AIM24 – Altered inheritance of mitochondria protein 24, mitochondrial in Candida albicans [Q59L25]

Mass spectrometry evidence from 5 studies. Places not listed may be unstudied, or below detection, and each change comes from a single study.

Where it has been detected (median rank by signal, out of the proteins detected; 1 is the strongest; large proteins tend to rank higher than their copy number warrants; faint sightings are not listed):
cultured cells — rank 2000 of 3600 (3 studies, 1400 to 2200)
bone marrow-derived macrophages (Mus musculus with Candida albicans) — rank 4700 of 9300 (1 study)

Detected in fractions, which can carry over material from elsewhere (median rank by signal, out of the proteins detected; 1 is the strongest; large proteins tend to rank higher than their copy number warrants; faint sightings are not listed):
cultured cells, mitochondria — rank 360 of 2000 (1 study)